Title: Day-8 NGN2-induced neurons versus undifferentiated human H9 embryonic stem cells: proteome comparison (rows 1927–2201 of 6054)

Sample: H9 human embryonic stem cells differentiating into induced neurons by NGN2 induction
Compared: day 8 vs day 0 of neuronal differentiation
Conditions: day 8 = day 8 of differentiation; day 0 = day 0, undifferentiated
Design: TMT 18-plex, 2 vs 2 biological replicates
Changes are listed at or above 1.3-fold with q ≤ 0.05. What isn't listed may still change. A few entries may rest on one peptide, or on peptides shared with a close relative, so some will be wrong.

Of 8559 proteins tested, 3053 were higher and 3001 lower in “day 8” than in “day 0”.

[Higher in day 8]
AZI2 5-azacytidine-induced protein 2 | 2.8-fold, 2/2 agree
TMEM132A Transmembrane protein 132A | 2.8-fold, 2/2 agree
DMWD Dystrophia myotonica WD repeat-containing protein | 2.8-fold, 2/2 agree
LGALS1 Galectin-1 | 2.8-fold, 2/2 agree
LINC00526 Putative uncharacterized protein encoded by LINC00526 | 2.8-fold, 2/2 agree
CRYZL1 Quinone oxidoreductase-like protein 1 | 2.8-fold, 2/2 agree
BCAS3 BCAS3 microtubule associated cell migration factor | 2.8-fold, 2/2 agree
XPA DNA repair protein complementing XP-A cells | 2.8-fold, 2/2 agree
SEMA5B Semaphorin-5B | 2.8-fold, 2/2 agree
ERCC4 DNA repair endonuclease XPF | 2.7-fold, 2/2 agree
FMR1 Fragile X messenger ribonucleoprotein 1 | 2.7-fold, 2/2 agree
HCFC2 Host cell factor 2 | 2.7-fold, 2/2 agree
TOLLIP Toll-interacting protein | 2.7-fold, 2/2 agree
SPECC1L Cytospin-A | 2.7-fold, 2/2 agree
TSC22D2 TSC22 domain family protein 2 | 2.7-fold, 2/2 agree
MBD1 Methyl-CpG-binding domain protein 1 | 2.7-fold, 2/2 agree
APBA2 Amyloid-beta A4 precursor protein-binding family A member 2 | 2.7-fold, 2/2 agree
GSTK1 Glutathione S-transferase kappa 1 | 2.7-fold, 2/2 agree
VPS36 Vacuolar protein-sorting-associated protein 36 | 2.7-fold, 2/2 agree
MACROH2A1 Core histone macro-H2A.1 | 2.7-fold, 2/2 agree
LMTK3 Serine/threonine-protein kinase LMTK3 | 2.7-fold, 2/2 agree
CSAD Cysteine sulfinic acid decarboxylase | 2.7-fold, 2/2 agree
TIAM2 Rho guanine nucleotide exchange factor TIAM2 | 2.7-fold, 2/2 agree
NHLRC2 NHL repeat-containing protein 2 | 2.7-fold, 2/2 agree
IDUA Alpha-L-iduronidase | 2.7-fold, 2/2 agree
PRPH Peripherin | 2.7-fold, 2/2 agree
APPBP2 Amyloid protein-binding protein 2 | 2.7-fold, 2/2 agree
PELI2 E3 ubiquitin-protein ligase pellino homolog 2 | 2.7-fold, 2/2 agree
GREB1 Protein GREB1 | 2.7-fold, 2/2 agree
CDKN1C Cyclin-dependent kinase inhibitor 1C | 2.7-fold, 2/2 agree
ACTR10 Actin-related protein 10 | 2.7-fold, 2/2 agree
FMNL2 Formin-like protein 2 | 2.7-fold, 2/2 agree
AIDA Axin interactor, dorsalization-associated protein | 2.7-fold, 2/2 agree
CUL5 Cullin-5 | 2.7-fold, 2/2 agree
FUT11 GDP-fucose protein O-fucosyltransferase 4 | 2.7-fold, 2/2 agree
HMGCL Hydroxymethylglutaryl-CoA lyase, mitochondrial | 2.7-fold, 2/2 agree
OSBPL3 Oxysterol-binding protein-related protein 3 | 2.7-fold, 2/2 agree
LTBP4 Latent-transforming growth factor beta-binding protein 4 | 2.7-fold, 2/2 agree
RBBP9 Serine hydrolase RBBP9 | 2.7-fold, 2/2 agree
SPRY1 Protein sprouty homolog 1 | 2.7-fold, 2/2 agree
SCMH1 Polycomb protein SCMH1 | 2.7-fold, 2/2 agree
AIP AH receptor-interacting protein | 2.7-fold, 2/2 agree
DOCK11 Dedicator of cytokinesis protein 11 | 2.7-fold, 2/2 agree
MARCHF5 E3 ubiquitin-protein ligase MARCHF5 | 2.7-fold, 2/2 agree
FGGY FGGY carbohydrate kinase domain-containing protein | 2.7-fold, 2/2 agree
PLOD2 Procollagen-lysine,2-oxoglutarate 5-dioxygenase 2 | 2.7-fold, 2/2 agree
HEMK2 Methyltransferase HEMK2 | 2.7-fold, 2/2 agree
SERPINB8 Serpin B8 | 2.7-fold, 2/2 agree
SNX29 Sorting nexin-29 | 2.7-fold, 2/2 agree
PDCD4 Programmed cell death protein 4 | 2.7-fold, 2/2 agree
ALDH4A1 Delta-1-pyrroline-5-carboxylate dehydrogenase, mitochondrial | 2.7-fold, 2/2 agree
NENF Neudesin | 2.7-fold, 2/2 agree
TERF2IP Telomeric repeat-binding factor 2-interacting protein 1 | 2.7-fold, 2/2 agree
KHNYN Protein KHNYN | 2.7-fold, 2/2 agree
CPPED1 Serine/threonine-protein phosphatase CPPED1 | 2.7-fold, 2/2 agree
COLGALT1 Procollagen galactosyltransferase 1 | 2.7-fold, 2/2 agree
LPIN3 Phosphatidate phosphatase LPIN3 | 2.7-fold, 2/2 agree
ULK2 Serine/threonine-protein kinase ULK2 | 2.7-fold, 2/2 agree
ZNF618 Zinc finger protein 618 | 2.7-fold, 2/2 agree
EPB41L5 Band 4.1-like protein 5 | 2.7-fold, 2/2 agree
VIM Vimentin | 2.7-fold, 2/2 agree
PTPN1 Tyrosine-protein phosphatase non-receptor type 1 | 2.7-fold, 2/2 agree
CAPN7 Calpain-7 | 2.7-fold, 2/2 agree
LONRF2 LON peptidase N-terminal domain and RING finger protein 2 | 2.7-fold, 2/2 agree
OPHN1 Oligophrenin-1 | 2.7-fold, 2/2 agree
SS18L1 Calcium-responsive transactivator | 2.7-fold, 2/2 agree
SCML1 Sex comb on midleg-like protein 1 | 2.6-fold, 2/2 agree
ATP6V0A1 V-type proton ATPase 116 kDa subunit a 1 | 2.6-fold, 2/2 agree
CLCN4 H(+)/Cl(-) exchange transporter 4 | 2.6-fold, 2/2 agree
ARB2A Cotranscriptional regulator ARB2A | 2.6-fold, 2/2 agree
THBS4 Thrombospondin-4 | 2.6-fold, 2/2 agree
ENDOD1 Endonuclease domain-containing 1 protein | 2.6-fold, 2/2 agree
RBM4B RNA-binding protein 4B | 2.6-fold, 2/2 agree
HOMEZ Homeobox and leucine zipper protein Homez | 2.6-fold, 2/2 agree
TMEM65 Transmembrane protein 65 | 2.6-fold, 2/2 agree
PYGB Glycogen phosphorylase, brain form | 2.6-fold, 2/2 agree
TTLL7 Tubulin polyglutamylase TTLL7 | 2.6-fold, 2/2 agree
NIN Ninein | 2.6-fold, 2/2 agree
PRDX5 Peroxiredoxin-5, mitochondrial | 2.6-fold, 2/2 agree
GNB4 Guanine nucleotide-binding protein subunit beta-4 | 2.6-fold, 2/2 agree
TMEM68 DGAT1/2-independent enzyme synthesizing storage lipids | 2.6-fold, 2/2 agree
ASRGL1 Isoaspartyl peptidase/L-asparaginase | 2.6-fold, 2/2 agree
INPP5F Phosphatidylinositide phosphatase SAC2 | 2.6-fold, 2/2 agree
ABCB1 ATP-dependent translocase ABCB1 | 2.6-fold, 2/2 agree
PCIF1 mRNA (2'-O-methyladenosine-N(6)-)-methyltransferase | 2.6-fold, 2/2 agree
ZBTB22 Zinc finger and BTB domain-containing protein 22 | 2.6-fold, 2/2 agree
ABHD10 Palmitoyl-protein thioesterase ABHD10, mitochondrial | 2.6-fold, 2/2 agree
CXXC5 CXXC-type zinc finger protein 5 | 2.6-fold, 2/2 agree
RIPOR3 RIPOR family member 3 | 2.6-fold, 2/2 agree
SHF SH2 domain-containing adapter protein F | 2.6-fold, 2/2 agree
OCRL Inositol polyphosphate 5-phosphatase OCRL | 2.6-fold, 2/2 agree
SEMA4G Semaphorin-4G | 2.6-fold, 2/2 agree
TRIM62 E3 ubiquitin-protein ligase TRIM62 | 2.6-fold, 2/2 agree
MT-CO3 Cytochrome c oxidase subunit 3 | 2.6-fold, 2/2 agree
THNSL1 Threonine synthase-like 1 | 2.6-fold, 2/2 agree
ZSCAN20 Zinc finger and SCAN domain-containing protein 20 | 2.6-fold, 2/2 agree
SOS1 Son of sevenless homolog 1 | 2.6-fold, 2/2 agree
CUEDC1 CUE domain-containing protein 1 | 2.6-fold, 2/2 agree
ELFN1 Protein ELFN1 | 2.6-fold, 2/2 agree
KLC4 Kinesin light chain 4 | 2.6-fold, 2/2 agree
ELMOD2 ELMO domain-containing protein 2 | 2.6-fold, 2/2 agree
NCOA1 Nuclear receptor coactivator 1 | 2.6-fold, 2/2 agree
CADM4 Cell adhesion molecule 4 | 2.6-fold, 2/2 agree
GALNS N-acetylgalactosamine-6-sulfatase | 2.6-fold, 2/2 agree
ARL6 ADP-ribosylation factor-like protein 6 | 2.6-fold, 2/2 agree
TBCEL Tubulin-specific chaperone cofactor E-like protein | 2.6-fold, 2/2 agree
CTNNA2 Catenin alpha-2 | 2.6-fold, 2/2 agree
GSN Gelsolin | 2.6-fold, 2/2 agree
WIPI2 WD repeat domain phosphoinositide-interacting protein 2 | 2.6-fold, 2/2 agree
DAP Death-associated protein 1 | 2.6-fold, 2/2 agree
COL26A1 Collagen alpha-1(XXVI) chain | 2.6-fold, 2/2 agree
SMARCA2 SWI/SNF-related matrix-associated actin-dependent regulator of chromatin subfamily A member 2 | 2.6-fold, 2/2 agree
SNX19 Sorting nexin-19 | 2.6-fold, 2/2 agree
THEM4 Acyl-coenzyme A thioesterase THEM4 | 2.6-fold, 2/2 agree
ATP7A Copper-transporting ATPase 1 | 2.6-fold, 2/2 agree
GMIP GEM-interacting protein | 2.6-fold, 2/2 agree
ESD S-formylglutathione hydrolase | 2.6-fold, 2/2 agree
MYOF Myoferlin | 2.6-fold, 2/2 agree
VHL von Hippel-Lindau disease tumor suppressor | 2.6-fold, 2/2 agree
RUNX1T1 Protein CBFA2T1 | 2.6-fold, 2/2 agree
SLC25A46 Mitochondrial outer membrane protein SLC25A46 | 2.6-fold, 2/2 agree
ZC3HAV1L Zinc finger CCCH-type antiviral protein 1-like | 2.6-fold, 2/2 agree
MTHFD2L Bifunctional methylenetetrahydrofolate dehydrogenase/cyclohydrolase 2, mitochondrial | 2.6-fold, 2/2 agree
ARHGAP42 Rho GTPase-activating protein 42 | 2.6-fold, 2/2 agree
ZBTB5 Zinc finger and BTB domain-containing protein 5 | 2.6-fold, 2/2 agree
HTRA2 Serine protease HTRA2, mitochondrial | 2.6-fold, 2/2 agree
DPY19L4 Probable C-mannosyltransferase DPY19L4 | 2.6-fold, 2/2 agree
QPRT Nicotinate-nucleotide pyrophosphorylase [carboxylating] | 2.6-fold, 2/2 agree
SLC39A11 Zinc transporter ZIP11 | 2.6-fold, 2/2 agree
VWA5B2 von Willebrand factor A domain-containing protein 5B2 | 2.6-fold, 2/2 agree
FPGT Fucose-1-phosphate guanylyltransferase | 2.6-fold, 2/2 agree
ELAC1 Zinc phosphodiesterase ELAC protein 1 | 2.6-fold, 2/2 agree
GBE1 1,4-alpha-glucan-branching enzyme | 2.5-fold, 2/2 agree
FAHD1 Oxaloacetate tautomerase FAHD1, mitochondrial | 2.5-fold, 2/2 agree
MEF2D Myocyte-specific enhancer factor 2D | 2.5-fold, 2/2 agree
PNMA2 Paraneoplastic antigen Ma2 | 2.5-fold, 2/2 agree
RPLP1 Large ribosomal subunit protein P1 | 2.5-fold, 2/2 agree

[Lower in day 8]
PRKCQ Protein kinase C theta type | 2.6-fold, 2/2 agree
ARMCX1 Armadillo repeat-containing X-linked protein 1 | 2.6-fold, 2/2 agree
GTF2H4 General transcription factor IIH subunit 4 | 2.6-fold, 2/2 agree
HSD17B4 Peroxisomal multifunctional enzyme type 2 | 2.6-fold, 2/2 agree
CBY1 Protein chibby homolog 1 | 2.6-fold, 2/2 agree
ESCO1 N-acetyltransferase ESCO1 | 2.6-fold, 2/2 agree
COCH Cochlin | 2.6-fold, 2/2 agree
EIF3M Eukaryotic translation initiation factor 3 subunit M | 2.6-fold, 2/2 agree
ELL RNA polymerase II elongation factor ELL | 2.6-fold, 2/2 agree
ANXA11 Annexin A11 | 2.6-fold, 2/2 agree
TIMM10B Mitochondrial import inner membrane translocase subunit Tim10 B | 2.6-fold, 2/2 agree
MVD Diphosphomevalonate decarboxylase | 2.6-fold, 2/2 agree
NVL Nuclear valosin-containing protein-like | 2.6-fold, 2/2 agree
LMO7 LIM domain only protein 7 | 2.6-fold, 2/2 agree
CDK5RAP1 Mitochondrial tRNA methylthiotransferase CDK5RAP1 | 2.6-fold, 2/2 agree
ZNF687 Zinc finger protein 687 | 2.6-fold, 2/2 agree
IPO4 Importin-4 | 2.6-fold, 2/2 agree
HSP90AB1 Heat shock protein HSP 90-beta | 2.6-fold, 2/2 agree
L3HYPDH Trans-3-hydroxy-L-proline dehydratase | 2.6-fold, 2/2 agree
MAN1A1 Mannosyl-oligosaccharide 1,2-alpha-mannosidase IA | 2.6-fold, 2/2 agree
OFD1 Centriole and centriolar satellite protein OFD1 | 2.6-fold, 2/2 agree
SLC7A1 High affinity cationic amino acid transporter 1 | 2.6-fold, 2/2 agree
PTCD2 Pentatricopeptide repeat-containing protein 2, mitochondrial | 2.6-fold, 2/2 agree
GRWD1 Glutamate-rich WD repeat-containing protein 1 | 2.6-fold, 2/2 agree
FUOM Fucose mutarotase | 2.6-fold, 2/2 agree
TASP1 Threonine aspartase 1 | 2.6-fold, 2/2 agree
DEGS1 Sphingolipid delta(4)-desaturase DES1 | 2.6-fold, 2/2 agree
URB1 Nucleolar pre-ribosomal-associated protein 1 | 2.6-fold, 2/2 agree
UCHL1 Ubiquitin carboxyl-terminal hydrolase isozyme L1 | 2.6-fold, 2/2 agree
PIK3CD Phosphatidylinositol 4,5-bisphosphate 3-kinase catalytic subunit delta isoform | 2.6-fold, 2/2 agree
B4GALT1 Beta-1,4-galactosyltransferase 1 | 2.6-fold, 2/2 agree
LTV1 Protein LTV1 homolog | 2.6-fold, 2/2 agree
EEF1G Elongation factor 1-gamma | 2.6-fold, 2/2 agree
EOGT EGF domain-specific O-linked N-acetylglucosamine transferase | 2.6-fold, 2/2 agree
BID BH3-interacting domain death agonist | 2.6-fold, 2/2 agree
POM121C Nuclear envelope pore membrane protein POM 121C | 2.6-fold, 2/2 agree
DDX41 Probable ATP-dependent RNA helicase DDX41 | 2.6-fold, 2/2 agree
FSAF1 40S small subunit processome assembly factor 1 | 2.6-fold, 2/2 agree
NHSL1 NHS-like protein 1 | 2.6-fold, 2/2 agree
NSA2 Ribosome biogenesis protein NSA2 homolog | 2.5-fold, 2/2 agree
EIF3E Eukaryotic translation initiation factor 3 subunit E | 2.5-fold, 2/2 agree
LARP4 La-related protein 4 | 2.5-fold, 2/2 agree
HSPA14 Heat shock 70 kDa protein 14 | 2.5-fold, 2/2 agree
MAP4K2 Mitogen-activated protein kinase kinase kinase kinase 2 | 2.5-fold, 2/2 agree
MSH6 DNA mismatch repair protein Msh6 | 2.5-fold, 2/2 agree
SRRM2 Serine/arginine repetitive matrix protein 2 | 2.5-fold, 2/2 agree
FN1 Fibronectin | 2.5-fold, 2/2 agree
EIF3G Eukaryotic translation initiation factor 3 subunit G | 2.5-fold, 2/2 agree
CDCA3 Cell division cycle-associated protein 3 | 2.5-fold, 2/2 agree
NEU3 Sialidase-3 | 2.5-fold, 2/2 agree
MTDH Protein LYRIC | 2.5-fold, 2/2 agree
TTLL12 Tubulin--tyrosine ligase-like protein 12 | 2.5-fold, 2/2 agree
RIOX1 Ribosomal oxygenase 1 | 2.5-fold, 2/2 agree
NAA50 N-alpha-acetyltransferase 50 | 2.5-fold, 2/2 agree
WDR3 WD repeat-containing protein 3 | 2.5-fold, 2/2 agree
CLSTN1 Calsyntenin-1 | 2.5-fold, 2/2 agree
MIPEP Mitochondrial intermediate peptidase | 2.5-fold, 2/2 agree
TERF1 Telomeric repeat-binding factor 1 | 2.5-fold, 2/2 agree
RPL27A Large ribosomal subunit protein uL15 | 2.5-fold, 2/2 agree
RNF149 E3 ubiquitin-protein ligase RNF149 | 2.5-fold, 2/2 agree
CCDC137 Coiled-coil domain-containing protein 137 | 2.5-fold, 2/2 agree
CAD Multifunctional protein CAD | 2.5-fold, 2/2 agree
GRPEL2 GrpE protein homolog 2, mitochondrial | 2.5-fold, 2/2 agree
BSG Basigin | 2.5-fold, 2/2 agree
RPL21 Large ribosomal subunit protein eL21 | 2.5-fold, 2/2 agree
LGALS3 Galectin-3 | 2.5-fold, 2/2 agree
GK5 Glycerol kinase 5 | 2.5-fold, 2/2 agree
SUPT16H FACT complex subunit SPT16 | 2.5-fold, 2/2 agree
NUP205 Nuclear pore complex protein Nup205 | 2.5-fold, 2/2 agree
CALB1 Calbindin | 2.5-fold, 2/2 agree
NOC3L Nucleolar complex protein 3 homolog | 2.5-fold, 2/2 agree
TENT4B Terminal nucleotidyltransferase 4B | 2.5-fold, 2/2 agree
NME2 Nucleoside diphosphate kinase B | 2.5-fold, 2/2 agree
SUMF1 Formylglycine-generating enzyme | 2.5-fold, 2/2 agree
SLC7A5 Large neutral amino acids transporter small subunit 1 | 2.5-fold, 2/2 agree
CDYL Chromodomain Y-like protein | 2.5-fold, 2/2 agree
DNMT3A DNA (cytosine-5)-methyltransferase 3A | 2.5-fold, 2/2 agree
DEF6 Differentially expressed in FDCP 6 homolog | 2.5-fold, 2/2 agree
TENT2 Poly(A) RNA polymerase GLD2 | 2.5-fold, 2/2 agree
PUSL1 tRNA pseudouridine synthase-like 1 | 2.5-fold, 2/2 agree
PCOLCE Procollagen C-endopeptidase enhancer 1 | 2.5-fold, 2/2 agree
SLITRK4 SLIT and NTRK-like protein 4 | 2.5-fold, 2/2 agree
DDX24 ATP-dependent RNA helicase DDX24 | 2.5-fold, 2/2 agree
ADSS2 Adenylosuccinate synthetase isozyme 2 | 2.5-fold, 2/2 agree
ACACB Acetyl-CoA carboxylase 2 | 2.5-fold, 2/2 agree
YAP1 Transcriptional coactivator YAP1 | 2.5-fold, 2/2 agree
IPPK Inositol-pentakisphosphate 2-kinase | 2.5-fold, 2/2 agree
MTBP Mdm2-binding protein | 2.5-fold, 2/2 agree
GTPBP6 Putative GTP-binding protein 6 | 2.5-fold, 2/2 agree
PARD6G Partitioning defective 6 homolog gamma | 2.5-fold, 2/2 agree
RSRC1 Serine/Arginine-related protein 53 | 2.5-fold, 2/2 agree
SLC16A3 Monocarboxylate transporter 4 | 2.5-fold, 2/2 agree
RBM39 RNA-binding protein 39 | 2.5-fold, 2/2 agree
THOC2 THO complex subunit 2 | 2.5-fold, 2/2 agree
BCOR BCL-6 corepressor | 2.5-fold, 2/2 agree
NUFIP2 FMR1-interacting protein NUFIP2 | 2.5-fold, 2/2 agree
RASAL2 Ras GTPase-activating protein nGAP | 2.5-fold, 2/2 agree
RPL36 Large ribosomal subunit protein eL36 | 2.5-fold, 2/2 agree
GPT2 Alanine aminotransferase 2 | 2.5-fold, 2/2 agree
KTN1 Kinectin | 2.5-fold, 2/2 agree
MPHOSPH8 M-phase phosphoprotein 8 | 2.5-fold, 2/2 agree
EIF2AK2 Interferon-induced, double-stranded RNA-activated protein kinase | 2.5-fold, 2/2 agree
G3BP1 Ras GTPase-activating protein-binding protein 1 | 2.5-fold, 2/2 agree
TASOR2 Protein TASOR 2 | 2.5-fold, 2/2 agree
MAP2K1 Dual specificity mitogen-activated protein kinase kinase 1 | 2.5-fold, 2/2 agree
MGME1 Mitochondrial genome maintenance exonuclease 1 | 2.4-fold, 2/2 agree
TFB2M Dimethyladenosine transferase 2, mitochondrial | 2.4-fold, 2/2 agree
LRR1 Leucine-rich repeat protein 1 | 2.4-fold, 2/2 agree
UPF2 Regulator of nonsense transcripts 2 | 2.4-fold, 2/2 agree
ZNF195 Zinc finger protein 195 | 2.4-fold, 2/2 agree
MAP9 Microtubule-associated protein 9 | 2.4-fold, 2/2 agree
EIF2AK4 eIF-2-alpha kinase GCN2 | 2.4-fold, 2/2 agree
UTP25 U3 small nucleolar RNA-associated protein 25 homolog | 2.4-fold, 2/2 agree
BAK1 Bcl-2 homologous antagonist/killer | 2.4-fold, 2/2 agree
ZFAND5 AN1-type zinc finger protein 5 | 2.4-fold, 2/2 agree
CKAP5 Cytoskeleton-associated protein 5 | 2.4-fold, 2/2 agree
RIPK2 Receptor-interacting serine/threonine-protein kinase 2 | 2.4-fold, 2/2 agree
RPS6KA1 Ribosomal protein S6 kinase alpha-1 | 2.4-fold, 2/2 agree
DNAAF2 Protein kintoun | 2.4-fold, 2/2 agree
CD200 OX-2 membrane glycoprotein | 2.4-fold, 2/2 agree
PPIB Peptidyl-prolyl cis-trans isomerase B | 2.4-fold, 2/2 agree
THAP4 Peroxynitrite isomerase THAP4 | 2.4-fold, 2/2 agree
SCAF11 Protein SCAF11 | 2.4-fold, 2/2 agree
PPHLN1 Periphilin-1 | 2.4-fold, 2/2 agree
ADNP2 Activity-dependent neuroprotector homeobox protein 2 | 2.4-fold, 2/2 agree
SUMO1 Small ubiquitin-related modifier 1 | 2.4-fold, 2/2 agree
PLCB2 1-phosphatidylinositol 4,5-bisphosphate phosphodiesterase beta-2 | 2.4-fold, 2/2 agree
DOCK4 Dedicator of cytokinesis protein 4 | 2.4-fold, 2/2 agree
SLC16A1 Monocarboxylate transporter 1 | 2.4-fold, 2/2 agree
TNFRSF21 Tumor necrosis factor receptor superfamily member 21 | 2.4-fold, 2/2 agree
TTF2 Transcription termination factor 2 | 2.4-fold, 2/2 agree
WNK2 Serine/threonine-protein kinase WNK2 | 2.4-fold, 2/2 agree
KATNA1 Katanin p60 ATPase-containing subunit A1 | 2.4-fold, 2/2 agree
CWC22 Pre-mRNA-splicing factor CWC22 homolog | 2.4-fold, 2/2 agree
EIF3F Eukaryotic translation initiation factor 3 subunit F | 2.4-fold, 2/2 agree
RNF220 E3 ubiquitin-protein ligase RNF220 | 2.4-fold, 2/2 agree
EEF2K Eukaryotic elongation factor 2 kinase | 2.4-fold, 2/2 agree
SLC15A4 Solute carrier family 15 member 4 | 2.4-fold, 2/2 agree